**M0X5Q3 (Uncharacterized protein) in Hordeum vulgare**

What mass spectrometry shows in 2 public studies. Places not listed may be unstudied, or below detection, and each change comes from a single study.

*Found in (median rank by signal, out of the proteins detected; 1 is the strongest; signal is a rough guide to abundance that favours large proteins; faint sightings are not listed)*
- root tip	no. 170 of 3900 (1 study)
- root	no. 290 of 1900 (1 study)
- shoot	no. 300 of 1800 (1 study)

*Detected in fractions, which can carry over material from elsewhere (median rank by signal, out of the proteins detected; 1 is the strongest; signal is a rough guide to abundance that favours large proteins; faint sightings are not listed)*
- root tip, chromosome-depleted fraction	no. 200 of 4200 (1 study)
- root tip, chromosomes	no. 350 of 3400 (1 study)